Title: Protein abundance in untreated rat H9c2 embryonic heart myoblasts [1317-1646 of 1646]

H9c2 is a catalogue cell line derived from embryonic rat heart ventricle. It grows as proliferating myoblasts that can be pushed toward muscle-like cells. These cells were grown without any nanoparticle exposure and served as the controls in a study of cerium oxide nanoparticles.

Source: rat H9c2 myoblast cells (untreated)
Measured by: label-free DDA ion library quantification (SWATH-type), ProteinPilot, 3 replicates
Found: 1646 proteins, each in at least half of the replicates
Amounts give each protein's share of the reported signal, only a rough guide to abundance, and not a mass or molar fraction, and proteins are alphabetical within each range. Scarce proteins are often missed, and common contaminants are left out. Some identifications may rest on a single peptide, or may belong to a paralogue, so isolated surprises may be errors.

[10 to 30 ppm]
gene_name	protein_id	protein_name
Abcb8	Q5RKI8	Mitochondrial potassium channel ATP-binding subunit
Acaa1b	P07871	3-ketoacyl-CoA thiolase B, peroxisomal
Acsl4	O35547	Long-chain-fatty-acid--CoA ligase 4
Akr7a2	Q8CG45	Aflatoxin B1 aldehyde reductase member 2
Aldh1a1	P51647	Aldehyde dehydrogenase 1A1
Ap1m1	Q32Q06	AP-1 complex subunit mu-1
Ap2s1	P62744	AP-2 complex subunit sigma
Arsb	P50430	Arylsulfatase B
Atg7	Q641Y5	Ubiquitin-like modifier-activating enzyme ATG7
Babam1	Q5XIJ6	BRISC and BRCA1-A complex member 1
Bud31	O70454	Protein BUD31 homolog
Cadm4	Q1WIM1	Cell adhesion molecule 4
Camk2g	P11730	Calcium/calmodulin-dependent protein kinase type II subunit gamma
Casq2	P51868	Calsequestrin-2
Cdkn2b	P55272	Cyclin-dependent kinase 4 inhibitor B
Chd5	D3ZD32	Chromodomain-helicase-DNA-binding protein 5
Chmp5	Q4QQV8	Charged multivesicular body protein 5
Chp1	P61023	Calcineurin B homologous protein 1
Clasp2	Q99JD4	CLIP-associating protein 2
Commd3	Q6P9U3	COMM domain-containing protein 3
Coro7	O35828	Coronin-7
Csk	P32577	Tyrosine-protein kinase CSK
Ctbp2	Q9EQH5	C-terminal-binding protein 2
Cthrc1	Q8CG08	Collagen triple helix repeat-containing protein 1
Cul5	Q9JJ31	Cullin-5
Cux1	P53565	Homeobox protein cut-like 1
Defb15	Q32ZH6	Beta-defensin 15
Dhcr7	Q9Z2Z8	7-dehydrocholesterol reductase
Eif2b1	Q64270	Translation initiation factor eIF2B subunit alpha
Eif2b5	Q64350	Translation initiation factor eIF2B subunit epsilon
Emc10	Q6AYH6	ER membrane protein complex subunit 10
Epdr1	Q5XII0	Mammalian ependymin-related protein 1
Exoc4	Q62824	Exocyst complex component 4
Fads1	Q920R3	Acyl-CoA (8-3)-desaturase
Faf1	Q924K2	FAS-associated factor 1
Fam136a	B0BN94	Protein FAM136A
Fbln5	Q9WVH8	Fibulin-5
Fdxr	P56522	NADPH:adrenodoxin oxidoreductase, mitochondrial
Fgf1	P61149	Fibroblast growth factor 1
Fmo5	Q8K4C0	Flavin-containing monooxygenase 5
Fut8	Q6EV76	Alpha-(1,6)-fucosyltransferase
Gbp2	Q63663	Guanylate-binding protein 2
Gclm	P48508	Glutamate--cysteine ligase regulatory subunit
Git1	Q9Z272	ARF GTPase-activating protein GIT1
Gnpat	Q9ES71	Dihydroxyacetone phosphate acyltransferase
Golga5	Q3ZU82	Golgin subfamily A member 5
Golph3	Q9ERE4	Golgi phosphoprotein 3
Gpsm1	Q9R080	G-protein-signaling modulator 1
Gstm7	P08009	Glutathione S-transferase Mu 7
Gtf2f1	Q6AY96	General transcription factor IIF subunit 1
Gtf2i	Q5U2Y1	General transcription factor II-I
Hadh	Q9WVK7	Hydroxyacyl-coenzyme A dehydrogenase, mitochondrial
Hexim1	Q5M9G1	Protein HEXIM1
Hikeshi	Q5M808	Protein Hikeshi
Hint3	Q8K3P7	Adenosine 5'-monophosphoramidase HINT3
Hsd17b11	Q6AYS8	Estradiol 17-beta-dehydrogenase 11
Hspa13	O35162	Heat shock 70 kDa protein 13
Hspbp1	Q6IMX7	Hsp70-binding protein 1
Htra1	Q9QZK5	Serine protease HTRA1
Jph2	Q2PS20	Junctophilin-2
Kifbp	Q4G074	KIF-binding protein
Lamtor3	Q5U204	Ragulator complex protein LAMTOR3
Leprot	Q9JLS8	Leptin receptor gene-related protein
Lzic	Q5PQN7	Protein LZIC
Mgat1	Q09325	Alpha-1,3-mannosyl-glycoprotein 2-beta-N-acetylglucosaminyltransferase
Mgmt	P24528	Methylated-DNA--protein-cysteine methyltransferase
Mical1	D3ZBP4	[F-actin]-monooxygenase MICAL1
Micu1	Q6P6Q9	Calcium uptake protein 1, mitochondrial
Myo5a	Q9QYF3	Unconventional myosin-Va
Naa25	Q6QI44	N-alpha-acetyltransferase 25, NatB auxiliary subunit
Ncbp2	B1WC40	Nuclear cap-binding protein subunit 2
Ndufa9	Q5BK63	NADH dehydrogenase [ubiquinone] 1 alpha subcomplex subunit 9, mitochondrial
Nedd8	Q71UE8	Ubiquitin-like protein NEDD8
Neu1	Q99PW3	Sialidase-1
Nolc1	P41777	Nucleolar and coiled-body phosphoprotein 1
Nptn	P97546	Neuroplastin
Nt5dc2	Q6Q0N3	5'-nucleotidase domain-containing protein 2
Nudt5	Q6AY63	ADP-sugar pyrophosphatase
Nup50	O08587	Nuclear pore complex protein Nup50
Nup54	P70582	Nuclear pore complex protein Nup54
Nup88	O08658	Nuclear pore complex protein Nup88
Ociad1	Q5XIG4	OCIA domain-containing protein 1
Os9	Q5RKH6	Protein OS-9
Pafah1b2	O35264	Platelet-activating factor acetylhydrolase IB subunit alpha2
Pcmt1	P22062	Protein-L-isoaspartate(D-aspartate) O-methyltransferase
Pdcl	Q63737	Phosducin-like protein
Pds5b	Q6TRW4	Sister chromatid cohesion protein PDS5 homolog B
Pelo	Q5XIP1	Protein pelota homolog
Pepd	Q5I0D7	Xaa-Pro dipeptidase
Pex14	Q642G4	Peroxisomal membrane protein PEX14
Phlda1	Q9QZA1	Pleckstrin homology-like domain family A member 1
Pir	Q5M827	Pirin
Pla2g4a	P50393	Cytosolic phospholipase A2
Pomgnt1	Q5XIN7	Protein O-linked-mannose beta-1,2-N-acetylglucosaminyltransferase 1
Pon2	Q6AXM8	Serum paraoxonase/arylesterase 2
Ppm1a	P20650	Protein phosphatase 1A
Ppm1f	Q9WVR7	Protein phosphatase 1F
Ppp1r2	P50411	Protein phosphatase inhibitor 2
Ppp3r1	P63100	Calcineurin subunit B type 1
Prkar2a	P12368	cAMP-dependent protein kinase type II-alpha regulatory subunit
Prkd1	Q9WTQ1	Serine/threonine-protein kinase D1
Prmt3	O70467	Protein arginine N-methyltransferase 3
Prpf6	A1A5S1	Pre-mRNA-processing factor 6
Psph	Q5M819	Phosphoserine phosphatase
Ptgr1	P97584	Prostaglandin reductase 1
Ptgs2	P35355	Prostaglandin G/H synthase 2
Pura	P86252	Transcriptional activator protein Pur-alpha
Qdpr	P11348	Dihydropteridine reductase
Rab3gap1	P69735	Rab3 GTPase-activating protein catalytic subunit
Rab3gap2	Q5U1Z0	Rab3 GTPase-activating protein non-catalytic subunit
Rala	P63322	Ras-related protein Ral-A
Rbm10	P70501	RNA-binding protein 10
Rbm8a	Q27W01	RNA-binding protein 8A
Rnd3	Q6SA80	Rho-related GTP-binding protein RhoE
Rnps1	Q6AYK1	RNA-binding protein with serine-rich domain 1
Rps15	P62845	Small ribosomal subunit protein uS19
Rrm2	Q4KLN6	Ribonucleoside-diphosphate reductase subunit M2
Rwdd4	Q569B7	RWD domain-containing protein 4
Sart1	Q5XIW8	U4/U6.U5 tri-snRNP-associated protein 1
Sdf4	Q91ZS3	45 kDa calcium-binding protein
Selenos	Q8VHV8	Selenoprotein S
Serpinb5	P70564	Serpin B5
Slc16a1	P53987	Monocarboxylate transporter 1
Slc41a3	Q3SWT5	Solute carrier family 41 member 3
Smarca4	Q8K1P7	SWI/SNF-related matrix-associated actin-dependent regulator of chromatin subfamily A member 4
Snrpc	D3ZCL3	U1 small nuclear ribonucleoprotein C
Specc1l	Q2KN99	Cytospin-A
Spryd4	Q4FZT8	SPRY domain-containing protein 4
Srsf9	Q5PPI1	Serine/arginine-rich splicing factor 9
Ssbp1	P28042	Single-stranded DNA-binding protein, mitochondrial
Ssrp1	Q04931	FACT complex subunit SSRP1
Stk3	O54748	Serine/threonine-protein kinase 3
Stx6	Q63635	Syntaxin-6
Timm8b	P62078	Mitochondrial import inner membrane translocase subunit Tim8 B
Tiprl	A2VCX1	TIP41-like protein
Tmed5	Q6AXN3	Transmembrane emp24 domain-containing protein 5
Tomm20	Q62760	Mitochondrial import receptor subunit TOM20 homolog
Tor1a	Q68G38	Torsin-1A
Ttc9c	Q6P5P3	Tetratricopeptide repeat protein 9C
Ttgn1	P19814	Trans-Golgi network integral membrane protein TGN38
Tubb3	Q4QRB4	Tubulin beta-3 chain
Tubg1	P83888	Tubulin gamma-1 chain
Uba5	Q5M7A4	Ubiquitin-like modifier-activating enzyme 5
Ubqln1	Q9JJP9	Ubiquilin-1
Usp19	Q6J1Y9	Ubiquitin carboxyl-terminal hydrolase 19
Vkorc1l1	Q6TEK3	Vitamin K epoxide reductase complex subunit 1-like protein 1
Wbp11	Q5PQQ2	WW domain-binding protein 11
Wdr6	Q5XFW6	tRNA (34-2'-O)-methyltransferase regulator WDR6
Xylb	Q3MIF4	Xylulose kinase
Yipf3	Q6TUD4	Protein YIPF3
Zc3h18	Q6TQE1	Zinc finger CCCH domain-containing protein 18
Zfr	Q562A2	Zinc finger RNA-binding protein
Zranb2	O35986	Zinc finger Ran-binding domain-containing protein 2

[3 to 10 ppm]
symbol	accession	protein_name
Abi1	Q9QZM5	Abl interactor 1
Acaca	P11497	Acetyl-CoA carboxylase 1
Acadsb	P70584	Short/branched chain specific acyl-CoA dehydrogenase, mitochondrial
Aco1	Q63270	Cytoplasmic aconitate hydratase
Acsbg1	Q924N5	Long-chain-fatty-acid--CoA ligase ACSBG1
Acsf2	Q499N5	Medium-chain acyl-CoA ligase ACSF2, mitochondrial
Acyp2	P35745	Acylphosphatase-2
Akap1	O88884	A-kinase anchor protein 1, mitochondrial
Aldh4a1	P0C2X9	Delta-1-pyrroline-5-carboxylate dehydrogenase, mitochondrial
Araf	P14056	Serine/threonine-protein kinase A-Raf
Arfrp1	Q63055	ADP-ribosylation factor-related protein 1
Arhgap17	Q99N37	Rho GTPase-activating protein 17
Asap1	Q1AAU6	Arf-GAP with SH3 domain, ANK repeat and PH domain-containing protein 1
Atp5mg	Q6PDU7	ATP synthase F(0) complex subunit g, mitochondrial
Bdh1	P29147	D-beta-hydroxybutyrate dehydrogenase, mitochondrial
Brcc3	B2RYM5	Lys-63-specific deubiquitinase BRCC36
Cc2d1b	Q5FVK6	Coiled-coil and C2 domain-containing protein 1B
Ccdc93	Q5BJT7	Coiled-coil domain-containing protein 93
Ccnd1	P39948	G1/S-specific cyclin-D1
Cdc42bpb	Q7TT49	Serine/threonine-protein kinase MRCK beta
Chid1	A0JPQ9	Chitinase domain-containing protein 1
Chkb	O54783	Choline/ethanolamine kinase
Chm	P37727	Rab proteins geranylgeranyltransferase component A 1
Ckb	P07335	Creatine kinase B-type
Crk	Q63768	Adapter molecule crk
Crnkl1	P63155	Crooked neck-like protein 1
Crot	P11466	Peroxisomal carnitine O-octanoyltransferase
Cryz	Q6AYT0	Quinone oxidoreductase
Ctnnb1	Q9WU82	Catenin beta-1
Ddah2	Q6MG60	Putative hydrolase DDAH2
Dhcr24	Q5BQE6	Delta(24)-sterol reductase
Dnal1	A0A096MJZ0	Dynein axonemal light chain 1
Dnmt1	Q9Z330	DNA (cytosine-5)-methyltransferase 1
Dok1	Q4QQV2	Docking protein 1
Eif1ad	Q5RKI6	Probable RNA-binding protein EIF1AD
Eif2ak2	Q63184	Interferon-induced, double-stranded RNA-activated protein kinase
Eif2b2	Q62818	Translation initiation factor eIF2B subunit beta
Ensa	P60841	Alpha-endosulfine
Exoc2	O54921	Exocyst complex component 2
Fbxo6	Q923V4	F-box only protein 6
Fth1	P19132	Ferritin heavy chain
Fzd2	Q08464	Frizzled-2
Gar1	Q6AYA1	H/ACA ribonucleoprotein complex subunit 1
Gatm	P50442	Glycine amidinotransferase, mitochondrial
Gmpr	Q9Z244	GMP reductase 1
Gpd2	P35571	Glycerol-3-phosphate dehydrogenase, mitochondrial
Gpx4	P36970	Phospholipid hydroperoxide glutathione peroxidase
Grb14	O88900	Growth factor receptor-bound protein 14
Gsk3a	P18265	Glycogen synthase kinase-3 alpha
Gusb	P06760	Beta-glucuronidase
Hmgcl	P97519	Hydroxymethylglutaryl-CoA lyase, mitochondrial
Ifrd1	P20695	Interferon-related developmental regulator 1
Impact	Q5GFD9	Protein IMPACT
Itga1	P18614	Integrin alpha-1
Kif1b	O88658	Kinesin-like protein KIF1B
Klc4	Q5PQM2	Kinesin light chain 4
Ldlr	P35952	Low-density lipoprotein receptor
Lonp2	Q3MIB4	Lon protease homolog 2, peroxisomal
Lyar	Q6AYK5	Cell growth-regulating nucleolar protein
Maea	Q5RKJ1	E3 ubiquitin-protein transferase MAEA
Maged1	Q9ES73	Melanoma-associated antigen D1
Mapk15	Q9Z2A6	Mitogen-activated protein kinase 15
Mcmbp	B1H268	Mini-chromosome maintenance complex-binding protein
Mcts1	Q4G009	Malignant T-cell-amplified sequence 1
Mical2	D4A1F2	[F-actin]-monooxygenase MICAL2
Micall2	D3ZEN0	MICAL-like protein 2
Mri1	Q5HZE4	Methylthioribose-1-phosphate isomerase
Mtor	P42346	Serine/threonine-protein kinase mTOR
Mvb12a	Q6P777	Multivesicular body subunit 12A
Myh3	P12847	Myosin-3
Ndc1	Q6AXN4	Nucleoporin NDC1
Nek7	D3ZBE5	Serine/threonine-protein kinase Nek7
Nln	P42676	Neurolysin, mitochondrial
Nudt2	Q6PEC0	Bis(5'-nucleosyl)-tetraphosphatase [asymmetrical]
Numb	Q2LC84	Protein numb homolog
Ogfr	Q9QXY4	Opioid growth factor receptor
Paf1	Q4V886	RNA polymerase II-associated factor 1 homolog
Pank4	Q923S8	4'-phosphopantetheine phosphatase
Parl	Q3B8P0	Presenilin-associated rhomboid-like protein, mitochondrial
Pds5a	A4L9P7	Sister chromatid cohesion protein PDS5 homolog A
Pef1	Q641Z8	Peflin
Pes1	Q3B8N8	Pescadillo homolog
Pigw	Q7TSN4	Glucosaminyl-phosphatidylinositol-acyltransferase PIGW
Pip4k2b	O88377	Phosphatidylinositol 5-phosphate 4-kinase type-2 beta
Plcd1	P10688	1-phosphatidylinositol 4,5-bisphosphate phosphodiesterase delta-1
Pole3	Q642A5	DNA polymerase epsilon subunit 3
Ppat	P35433	Amidophosphoribosyltransferase
Ppif	P29117	Peptidyl-prolyl cis-trans isomerase F, mitochondrial
Ppp1r9b	O35274	Neurabin-2
Ppt1	P45479	Palmitoyl-protein thioesterase 1
Prkacb	P68182	cAMP-dependent protein kinase catalytic subunit beta
Prkar2b	P12369	cAMP-dependent protein kinase type II-beta regulatory subunit
Prkcd	P09215	Protein kinase C delta type
Prpsap1	Q63468	Phosphoribosyl pyrophosphate synthase-associated protein 1
Prrx1	P63014	Paired mesoderm homeobox protein 1
Prxl2a	Q6AXX6	Peroxiredoxin-like 2A
Q07439	Q07439	Heat shock 70 kDa protein 1A/1B norvegicus
Q642A4	Q642A4	UPF0598 protein C8orf82 homolog
Rab12	P35284	Ras-related protein Rab-12
Rab8a	P35280	Ras-related protein Rab-8A
Rab9a	Q99P75	Ras-related protein Rab-9A
Rabggta	Q08602	Geranylgeranyl transferase type-2 subunit alpha
Rgcc	Q9Z2P4	Regulator of cell cycle RGCC
Rin1	P97680	Ras and Rab interactor 1
Ripor1	Q4FZU8	Rho family-interacting cell polarization regulator 1
Rpap3	Q68FQ7	RNA polymerase II-associated protein 3
Rsrc2	Q5PQR4	Arginine/serine-rich coiled-coil protein 2
Rusf1	Q499P8	RUS family member 1
Rwdd1	Q99ND9	RWD domain-containing protein 1
Scaf8	Q63623	SR-related and CTD-associated factor 8
Selenot	Q1H5H1	Thioredoxin reductase-like selenoprotein T
Setd3	G3V6U9	Actin-histidine N-methyltransferase
Sh3bp4	Q9JJS5	SH3 domain-binding protein 4
Slc25a11	P97700	Mitochondrial 2-oxoglutarate/malate carrier protein
Slc2a3	Q07647	Solute carrier family 2, facilitated glucose transporter member 3
Slc35f6	Q5RKH7	Solute carrier family 35 member F6
Slc7a1	P30823	High affinity cationic amino acid transporter 1
Smpd2	Q9ET64	Sphingomyelin phosphodiesterase 2
Snx17	Q6AYS6	Sorting nexin-17
Spats2l	Q5U2T3	SPATS2-like protein
Spryd7	Q5M7T2	SPRY domain-containing protein 7
Sptlc2	Q3B7D2	Serine palmitoyltransferase 2
Ssh3	Q5XIS1	Protein phosphatase Slingshot homolog 3
Stim1	P84903	Stromal interaction molecule 1
Strn	P70483	Striatin
Stx18	Q68FW4	Syntaxin-18
Synpo	Q9Z327	Synaptopodin
Timm22	Q9JKW1	Mitochondrial import inner membrane translocase subunit Tim22
Tmed1	Q5BK85	Transmembrane emp24 domain-containing protein 1
Tmem165	Q4V899	Putative divalent cation/proton antiporter TMEM165
Tmem30a	Q6AY41	Cell cycle control protein 50A
Tox4	Q99PM1	TOX high mobility group box family member 4
Tsfm	Q9QYU2	Elongation factor Ts, mitochondrial
Tspan31	Q5U1V9	Tetraspanin-31
Tsx	P70537	Testis-specific protein TSX
Tuba1a	P68370	Tubulin alpha-1A chain
Ubap1	Q5XIS7	Ubiquitin-associated protein 1
Uchl1	Q00981	Ubiquitin carboxyl-terminal hydrolase isozyme L1
Ufsp2	Q5XIB4	Ufm1-specific protease 2
Usp7	Q4VSI4	Ubiquitin carboxyl-terminal hydrolase 7
Vcpip1	Q8CF97	Deubiquitinating protein VCPIP1
Vmp1	Q91ZQ0	Vacuole membrane protein 1
Vps45	O08700	Vacuolar protein sorting-associated protein 45
Zc3hav1	Q8K3Y6	Zinc finger CCCH-type antiviral protein 1

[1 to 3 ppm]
gene	accession	description
Armt1	Q6AYT5	Damage-control phosphatase ARMT1
Aup1	A1L134	Lipid droplet-regulating VLDL assembly factor AUP1
Baiap2	Q6GMN2	BAR/IMD domain-containing adapter protein 2
Cdkn2aip	Q5U2X0	CDKN2A-interacting protein
Clpx	Q5U2U0	ATP-dependent clpX-like chaperone, mitochondrial
Dnajc5	P60905	DnaJ homolog subfamily C member 5
Eno3	P15429	Beta-enolase
Fdft1	Q02769	Squalene synthase
Gata4	P46152	Transcription factor GATA-4
Gtpbp1	D2XV59	GTP-binding protein 1
Inha	P17490	Inhibin alpha chain
Leo1	Q641X2	RNA polymerase-associated protein LEO1
Lhpp	Q5I0D5	Phospholysine phosphohistidine inorganic pyrophosphate phosphatase
Mpi	Q68FX1	Mannose-6-phosphate isomerase
Mpst	P97532	3-mercaptopyruvate sulfurtransferase
Nabp2	Q3SWT1	SOSS complex subunit B1
Ninj1	P70617	Ninjurin-1
Nup107	P52590	Nuclear pore complex protein Nup107
P11517	P11517	Hemoglobin subunit beta-2
Pi4k2a	Q99M64	Phosphatidylinositol 4-kinase type 2-alpha
Prkab1	P80386	5'-AMP-activated protein kinase subunit beta-1
Rab34	Q5U1Y1	Ras-related protein Rab-34
Rbp1	P02696	Retinol-binding protein 1
Sort1	O54861	Sortilin
Synrg	Q9JKC9	Synergin gamma
Tram1	Q5XI41	Translocating chain-associated membrane protein 1
Tst	P24329	Thiosulfate sulfurtransferase
Vps25	P0C0A1	Vacuolar protein-sorting-associated protein 25
Vti1a	Q9JI51	Vesicle transport through interaction with t-SNAREs homolog 1A

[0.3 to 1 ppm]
gene	accession	protein
Drap1	A0JPP1	Dr1-associated corepressor
Gpd1	O35077	Glycerol-3-phosphate dehydrogenase [NAD(+)], cytoplasmic
Mt1	P02803	Metallothionein-1
Rhoq	Q9JJL4	Rho-related GTP-binding protein RhoQ